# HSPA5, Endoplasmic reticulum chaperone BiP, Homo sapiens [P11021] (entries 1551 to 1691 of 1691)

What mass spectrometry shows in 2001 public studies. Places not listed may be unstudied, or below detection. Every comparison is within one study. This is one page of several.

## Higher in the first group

palbociclib (7 days) vs DMSO, in serum-free culture medium of human MDA-MB-231 breast cancer cells: 2.2x (n=3)
JPH203 vs untreated, in human MIA PaCa-2 pancreatic cancer cells: 1.4x (n=3)
E14 (1 µM, 18 h) vs DMSO, in human MM.1S multiple myeloma cells: 1.9x (n=4)
IGF1 supplementation vs none, day 3 of differentiation, in primary human myotubes differentiated in culture from skeletal muscle myoblasts in serum-free medium: 1.7x (n=4)
day 10 vs day 1 of differentiation, without IGF1, in primary human myotubes differentiated in culture from skeletal muscle myoblasts in serum-free medium: 1.6x (n=4)
day 10 vs day 1 of differentiation, with IGF1, in primary human myotubes differentiated in culture from skeletal muscle myoblasts in serum-free medium: 1.5x (n=4)
CDS2 knockout vs control sgRNA, in human NCI-H2030 lung cancer cells: 1.5x (n=4)
severe COVID-19 vs healthy, in cytosol of blood neutrophils from people: 2.2x (n=4)
doxycycline-induced CDS2 knockout vs DMSO vehicle, in human OMM2.5 uveal melanoma cells expressing Cas9 with a doxycycline-inducible CDS2 sgRNA: 1.5x (n=3)
BCL2 inhibitor (72 h) vs DMSO, in human high-grade serous ovarian cancer cells: 2.1x (n=3)
JWJ-01-306 (5 days) vs DMSO, in human pancreatic ductal adenocarcinoma cells: 3.9x (n=3)
sotorasib plus JWJ-01-306 vs sotorasib alone (5 days), in human pancreatic ductal adenocarcinoma cells: 2.3x (n=3)
day 59 duct-like organoids vs day 13 pancreatic progenitors, in pancreatic cells differentiated in vitro from human embryonic stem cell line HUES8: 2.8x (n=3)
5 uM brequinar (7 days) vs DMSO, in human PaTu-8902 pancreatic cancer cells: 1.4x (n=3)
compound T (48 h) vs DMSO, in human PC3 cells: 2.2x (n=3)
β-boswellic acid (50 µM, 48 h) vs untreated, in human PC-3 prostate cancer cells: 1.8x (n=3)
prostate cancer (all five grades pooled) vs benign prostatic hyperplasia, in prostate tissue from men after radical prostatectomy: 1.6x (n=5)
KSFM vs MEM culture medium in RWPE-1 cells, in human RWPE-1 benign prostate epithelial cells: 2.4x (n=3)
10 µM TBBPA vs DMSO (8 days), in in vitro differentiated human SGBS adipocytes: 2x (n=4)
10 µM TCBPA vs DMSO (8 days), in in vitro differentiated human SGBS adipocytes: 1.7x (n=4)
FT671 vs DMSO, undifferentiated, in human SH-SY5Y neuroblastoma cells: 1.6x (n=3)
retinoic acid in 10% FBS for 6 days vs undifferentiated, in human SH-SY5Y neuroblastoma cells: 2.1x (n=3)
retinoic acid then retinoic acid plus TPA in 10% FBS for 6 days vs undifferentiated, in human SH-SY5Y neuroblastoma cells: 2.3x (n=3)
retinoic acid then retinoic acid plus TPA in 3% FBS for 6 days vs undifferentiated, in human SH-SY5Y neuroblastoma cells: 2.2x (n=3)
differentiation for 10 days vs undifferentiated, wild type, in human SH-SY5Y neuroblastoma cells: 1.5x (n=3)
CDS2 knockout vs control sgRNA, in human SK-MEL-2 melanoma cells: 1.7x (n=4)
FB23-2 (8 µM, 24 h) vs DMSO, in patient-derived SU-DIPGXIII diffuse midline glioma cells: 2.3x (n=3)
MVA infection (12 h) vs mock-infected (12 h), in PMA-differentiated human THP-1 macrophages: 1.3x (n=2)
MVA infection with cytosine arabinoside (12 h) vs mock-infected (12 h), in PMA-differentiated human THP-1 macrophages: 1.3x (n=2)
PMA-differentiated M0 macrophages vs undifferentiated THP-1 monocytes, in PMA-differentiated human THP-1 macrophages vs human THP-1 cells: 1.5x (n=3)
temozolomide for 6 days vs untreated, in human U251 glioblastoma cells under continuous temozolomide treatment: 1.6x (n=5)
IDN-6556 added to TNF plus Smac mimetic (7 h), in culture supernatant of human U937 cells: 1.8x (n=4)
DON vs untreated, in human U937 promonocytic cells: 1.5x (n=3)
DON plus prostratin vs untreated, in human U937 promonocytic cells: 1.5x (n=3)
1 nM R1881 for 28 h vs DMSO, in human VCaP prostate cancer cells after 2 days in hormone-deprived medium: 1.6x (n=3)
etoposide-resistant WERI-ETOR vs parental WERI-RB1, in human WERI-RB1 retinoblastoma cells: 1.5x (n=5)

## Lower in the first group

day 25 vs day 0 of differentiation, in human cerebral organoids derived from stem cells: 1.4x (n=4)
day 43 vs day 0 of differentiation, in human cerebral organoids derived from stem cells: 1.5x (n=4)
day 70 vs day 0 of differentiation, in human cerebral organoids derived from stem cells: 1.5x (n=4)
day 120 vs day 0 of differentiation, in human cerebral organoids derived from stem cells: 1.5x (n=4)
cortical organoids (IDMA medium) vs undifferentiated iPSCs, in 10-week cortical organoids differentiated from human induced pluripotent stem cells vs human induced pluripotent stem cells (UCLiOO017-A-1 line): 2.3x (n=3)
cortical organoids (BrainPhys medium) vs undifferentiated iPSCs, in 10-week cortical organoids differentiated from human induced pluripotent stem cells vs human induced pluripotent stem cells (UCLiOO017-A-1 line): 1.7x (n=3)
Torin vs DMSO, in cultured human cells (FamC set): 1.3x (n=4)
STM METTL3 inhibitor vs DMSO, in secreted proteins in conditioned medium of cultured human cells: 1.3x (n=4)
14 days of differentiation (PBS) vs undifferentiated, in human neural stem cells differentiated in culture for 14 days vs human neural stem cells in culture: 1.6x (n=3)
neoplastic parenchyma vs histologically healthy acinar parenchyma, in microdissected parenchymal regions of pancreas from pancreatic ductal adenocarcinoma patients: 2.5x (n=9)
HSV-1 RF (3 h) vs mock, in nuclear fraction of primary human foreskin fibroblasts: 1.5x (n=3)
UVA irradiation (24 h) vs unirradiated, in human HaCaT keratinocyte cell line: 1.7x (n=5)
TSPAN2 overexpression vs CD63 overexpression, in extracellular vesicles from human HEK-293T cells: 1.5x (n=3)
10 µM tebufenpyrad (24 h) vs DMSO solvent control, in culture medium of differentiated human HepaRG cells: 1.9x (n=3)
HNF4A DNA-binding domain deletion vs wild type, at day 9, in hepatic progenitor cells (day 9 of differentiation) derived from human embryonic stem cells: 2.5x (n=4)
PRDX6 siRNA vs non-targeting siRNA, in senescent cells, in ionizing radiation-induced senescent human hTERT RPE-1 cells: 1.5x (n=8)
5 uM alpha-amanitin (24 h) vs DMSO control, in secretome (conditioned medium) of human Huh-7 cells: 1.4x (n=2)
Ngn2-induced neurons (18 days) vs hiPSCs, in human hiPSC-derived Ngn2-induced neurons vs human hiPSCs: 2.1x (n=2)
day 4 vs day 0 of neuronal differentiation, in H9 human embryonic stem cells differentiating into induced neurons by NGN2 induction: 1.6x (n=2)
day 6 vs day 0 of neuronal differentiation, in H9 human embryonic stem cells differentiating into induced neurons by NGN2 induction: 1.6x (n=2)
day 10 vs day 0 of neuronal differentiation, in H9 human embryonic stem cells differentiating into induced neurons by NGN2 induction: 1.4x (n=2)
day 12 vs day 0 of neuronal differentiation, in H9 human embryonic stem cells differentiating into induced neurons by NGN2 induction: 1.4x (n=2)
day 40 neurons vs undifferentiated iPSCs, in human iPSC-derived NGN2-induced glial-free excitatory neurons (igNeurons) differentiated from iPSCs: 1.9x (n=3)
iPSC 201B7 vs parental dermal fibroblasts, in human induced pluripotent stem cells 201B7 vs human dermal fibroblasts HDF1388 in culture: 1.8x (n=3)
aneurysm tissue without thrombus vs control aorta, in infrarenal abdominal aorta tissue from human adults: 3x (n=5)
day 14 of neuronal differentiation vs undifferentiated iPSCs, in human KOLF2.1J iPSCs differentiated into neurons in culture: 1.6x (n=5)
formalin-fixed paraffin-embedded vs fresh frozen preservation, in WHO grade I meningioma tumour tissue from patients: 1.8x (n=8)
baicalein vs control, both stimulated with TGF-β1, in human MRC-5 lung fibroblast cells: 1.9x (n=3)
acinar cell carcinoma vs normal, in formalin-fixed paraffin-embedded pancreas tissue from people: 2.8x (n=9)
pancreatoblastoma vs normal, in formalin-fixed paraffin-embedded pancreas tissue from people: 4.9x (n=9)
pancreatic ductal adenocarcinoma vs normal, in formalin-fixed paraffin-embedded pancreas tissue from people: 4.3x (n=9)
pancreatoblastoma vs acinar cell carcinoma, in formalin-fixed paraffin-embedded pancreas tissue from people: 1.8x (n=10)
periprosthetic joint infection vs non-infectious arthroplasty failure, in sonicate fluid from arthroplasty components removed at revision surgery from people: 1.5x (n=24)
BAP1 overexpression vs control, after syncytiotrophoblast differentiation, in syncytiotrophoblasts differentiated in culture from human trophoblast stem cells: 1.7x (n=3)
CKD stage 5 vs healthy controls, in urine of adult people: 3.9x (n=6)

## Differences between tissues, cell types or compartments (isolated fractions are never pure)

adipocyte-fraction EVs vs stromal vascular fraction EVs, in Homo sapiens extracellular vesicles: 3.7x higher (n=11)
anion exchange early peak vs protein extract, in guanidine-HCl extracts of thoracic aortic aneurysm tissue from patients: 4.5x higher (n=3)
anion exchange late peak vs early peak, in guanidine-HCl extracts of thoracic aortic aneurysm tissue from patients: 3.9x lower (n=3)
heparin cation exchange peak vs protein extract, in guanidine-HCl extracts of thoracic aortic aneurysm tissue from patients: 6.2x lower (n=4)
EV-rich SEC fraction vs bulk protein SEC fraction, in Homo sapiens ascites: 17x higher (n=12)
blood outgrowth endothelial cells vs umbilical vein endothelial cells, both untreated, in Homo sapiens: 1.6x higher (n=3)
density fraction 7 (mitochondria-enriched EVs) vs fraction 4 (endo-lysosomal-enriched EVs), in extracellular vesicles isolated by density gradient from postmortem brain tissue of individuals with Alzheimer's disease: 1.7x higher (n=8)
cancer-associated fibroblasts vs cancer cell lines, in Homo sapiens: 2.4x higher (n=3)
P1 subpopulation vs unfractionated bulk sEVs, in Homo sapiens cardiac progenitor cells extracellular vesicles: 3.8x lower (n=4)
P2 subpopulation vs unfractionated bulk sEVs, in Homo sapiens cardiac progenitor cells extracellular vesicles: 1.8x lower (n=4)
P3 subpopulation vs unfractionated bulk sEVs, in Homo sapiens cardiac progenitor cells extracellular vesicles: 2.9x higher (n=4)
P1 vs P2 subpopulation, in small extracellular vesicles from human cardiac progenitor cell cultures, SEC-separated: 1.9x lower (n=4)
P3 vs P2 subpopulation, in small extracellular vesicles from human cardiac progenitor cell cultures, SEC-separated: 5.5x higher (n=4)
membrane/organelle fraction vs cytosol, resting cells, in Homo sapiens CD4+ T cells: 3.5x higher (n=3)
nucleus vs cytoplasm in mock-infected cells, in Homo sapiens cultured cells: 1.9x lower (n=4)
cultured fibroblasts vs cultured keratinocytes, in Homo sapiens: 2.7x lower (n=5)
exomeres vs extracellular vesicle pellet, 2D culture, in conditioned medium of human DiFi colorectal cancer cells: 2.9x higher (n=3)
supermeres vs extracellular vesicle pellet, 2D culture, in conditioned medium of human DiFi colorectal cancer cells: 4.3x higher (n=3)
non-vesicular fraction vs small EVs, in conditioned medium of human DiFi colorectal cancer cells grown in a 3D hollow-fiber bioreactor: 6.3x lower (n=4)
embryonic stem cells vs foreskin fibroblasts, in Homo sapiens: 1.8x lower (n=3)
fibroblasts vs embryonic stem cells, in Homo sapiens: 1.8x higher (n=3)
fibroblasts vs iPSCs, in Homo sapiens: 1.5x higher (n=3)
foreskin fibroblasts vs H9 embryonic stem cells, in Homo sapiens: 1.6x higher (n=3)
foreskin fibroblasts vs HS980 embryonic stem cells, in Homo sapiens: 1.6x higher (n=3)
nuclear vs cytoplasmic fraction, mock-infected, in Homo sapiens foreskin fibroblasts: 4.1x lower (n=3)
tumor cell regions vs cancer-associated fibroblast regions, in Homo sapiens: 1.5x higher (n=3)
plasma membrane vs crude membrane in HBMEC/ciB cells, in Homo sapiens HBMEC/ciB cells: 1.6x lower (n=3)
HBMEC/ciB vs hCMEC/D3 plasma membrane, in Homo sapiens plasma membrane: 2.3x lower (n=3)
plasma membrane vs crude membrane in hCMEC/D3 cells, in Homo sapiens hCMEC/D3 cells: 1.8x lower (n=3)
immortalized HCMEC/D3 cells vs primary HBMVEC, in Homo sapiens: 1.8x lower (n=3)
nuclear fraction vs cytoplasmic fraction, in Homo sapiens HEK293F cells: 2x lower (n=4)
microsomes vs cell lysate, in human HEK293T cells expressing cleavable epitope-tagged REEP5: 2x higher (n=3)
microsomes vs cell lysate, in human HEK293T cells expressing cleavable epitope-tagged SEC61b: 2x higher (n=3)
hepatic stellate cells vs hepatocytes, in Homo sapiens: 2.1x lower (n=3)
HepG2 cells vs PH5CH hepatocytes, in Homo sapiens: 3x higher (n=3)
Huh-7 Lunet hepatoma cells vs HEK293 cells, in Homo sapiens: 3.1x higher (n=4)
HUVECs vs iPSCs, in Homo sapiens: 1.7x higher (n=3)
hiPS cells vs HEK293 cells, both carrying inducible KRAB-dCas9, in Homo sapiens: 2.6x higher (n=3)
neurites vs somata, wild-type ZNF804A, in Homo sapiens iPSC-derived cortical neurons: 1.7x lower (n=5)
30,000 g pellet vs 10,000 g pellet, in extracellular vesicles from conditioned medium of human Jurkat cells: 1.5x lower (n=3)
100,000 g pellet vs 10,000 g pellet, in extracellular vesicles from conditioned medium of human Jurkat cells: 2x lower (n=3)
KURAMOCHI vs OVSAHO cells, in Homo sapiens: 1.7x lower (n=6)
liver sinusoidal endothelial cells vs hepatocytes, in Homo sapiens: 3.8x lower (n=3)
MCF-7 vs HEK293 cells, in Homo sapiens: 2.6x higher (n=3)
MoVes vs small EVs, in extracellular vesicles from human MDA-MB-231 breast cancer cells: 17x higher (n=3)
monocytes vs CD8+ T cells, in Homo sapiens: 1.9x higher (n=4)
ductal organoids vs exocrine tissue, in Homo sapiens: 3.8x lower (n=2)
islets vs exocrine tissue, non-pregnant, in Homo sapiens: 1.9x lower (n=6)
PC3 vs 22RV1 cells, both vehicle controls in full medium, in Homo sapiens: 1.7x higher (n=2)
large EVs vs small EVs, both from non-demented controls, in Homo sapiens prefrontal cortex: 2.2x higher (n=3, technical repeats)
RS4;11 B-ALL cells vs EBV B lymphoblastoid cells, in Homo sapiens cell surface: 1.7x lower (n=3)
SCC-25 cells vs HSC-6 cells, in Homo sapiens: 2.3x higher (n=3)
small extracellular vesicles vs cell lysate, in human SW480 colorectal cancer cells: 55x lower (n=3)
large extracellular vesicles vs cell lysate, in human SW480 colorectal cancer cells: 7.3x lower (n=3)
small extracellular vesicles vs cell lysate, in human SW620 colorectal cancer cells: 38x lower (n=3)
large extracellular vesicles vs cell lysate, in human SW620 colorectal cancer cells: 3.5x lower (n=3)
extruded nanovesicles vs whole cell lysate, in Homo sapiens trophectoderm stem cells: 1.9x lower (n=5)
extracellular vesicles vs whole cell lysate, in Homo sapiens trophectoderm stem cells: 2.5x lower (n=6)

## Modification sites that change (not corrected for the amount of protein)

K113 acetylation (P11021): MS-275 (3 µM, 24 h) vs untreated, in human HAP1 cells: 1.4x higher (n=3)
K163 acetylation (P11021): MS-275 (3 µM, 24 h) vs untreated, in human HAP1 cells: 1.4x higher (n=3)
K268 acetylation (P11021): MS-275 (3 µM, 24 h) vs untreated, in human HAP1 cells: 1.3x higher (n=3)
K446 acetylation (P11021): MS-275 (3 µM, 24 h) vs untreated, in human HAP1 cells: 1.5x higher (n=3)
K516 acetylation (P11021): HDAC3 knockout with catalytically inactive HDAC3 vs wild type, in human HAP1 cells: 1.7x lower (n=3)
K553 acetylation (P11021): MS-275 (3 µM, 24 h) vs untreated, in human HAP1 cells: 1.3x higher (n=3)
K617 acetylation (P11021): MS-275 (3 µM, 24 h) vs untreated, in human HAP1 cells: 1.3x higher (n=3)
K81 acetylation (P11021): KANSL2 knockout vs wild type, in human JJN3 multiple myeloma cells: 1.4x higher (n=4)
S86 phosphorylation (P11021): 10% serum (10 min) vs untreated, in human ML-1 cells: 1.7x lower (n=4)
T139 phosphorylation (P11021): 10% serum (10 min) vs untreated, in human BT-474 cells: 17x lower (n=4)
T518 phosphorylation (P11021): brigatinib (2.5 µM, 24 h) vs untreated, in human OVCAR-8 ovarian cancer cells: 3.7x higher (n=3)
T648 phosphorylation (P11021): DYRK1A(WT)-SFB overexpression vs parental, in human RPE-1 retinal pigment epithelial cells: 2.6x higher (n=4)